== CELE_T15B12.1 Calponin-homology (CH) domain-containing protein, Caenorhabditis elegans [G4SJU0] ==

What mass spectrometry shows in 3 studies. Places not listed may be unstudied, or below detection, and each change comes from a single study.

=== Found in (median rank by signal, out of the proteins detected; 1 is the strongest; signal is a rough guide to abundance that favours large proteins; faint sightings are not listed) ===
- young adult  rank 3000 of 5400 (1 study)
- whole animal  rank 3700 of 6000 (1 study)

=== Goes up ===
- ncl-1 RNAi vs control RNAi at adult day 2, in whole adult Caenorhabditis elegans worms fed E. coli HT115: 2× (n=5)

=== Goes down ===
- ufd-3 mutant vs wild type, in whole Caenorhabditis elegans worms: 1.8× (n=3)